# ycf2-A – Protein Ycf2, Arabidopsis thaliana [P56786]

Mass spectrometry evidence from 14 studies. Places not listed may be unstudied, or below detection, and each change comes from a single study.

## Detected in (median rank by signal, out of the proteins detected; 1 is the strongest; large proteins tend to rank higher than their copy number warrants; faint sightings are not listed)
shoot; #2400 of 5200 (4 studies, 1800 to 3800)
seedling; #2400 of 5000 (4 studies, 1800 to 3100)
seed; #4300 of 7800 (1 study)
whole plant; #4400 of 7500 (2 studies, 3200 to 5600)
root; #4900 of 7600 (3 studies, 4400 to 5200)

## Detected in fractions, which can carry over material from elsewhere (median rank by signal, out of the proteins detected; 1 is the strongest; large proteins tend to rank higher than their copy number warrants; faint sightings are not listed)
inflorescence, nuclei-enriched extract; #860 of 3200 (1 study)

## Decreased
var1-1 mutant vs wild type, under cold stress at 12 °C, in whole Arabidopsis thaliana plants: 2.1× (n=3)
carbon starvation vs control with carbon, in Arabidopsis thaliana Col-0 plants: 2.8× (n=4)
nitrogen starvation vs control with nitrogen, in Arabidopsis thaliana Col-0 plants: 5.8× (n=4)
carbon starvation vs control with carbon, in atg5 knockout, in Arabidopsis thaliana plants: 3.1× (n=4)
nitrogen starvation vs control with nitrogen, in atg5 knockout, in Arabidopsis thaliana plants: 4.4× (n=4); this study has 3 more such comparisons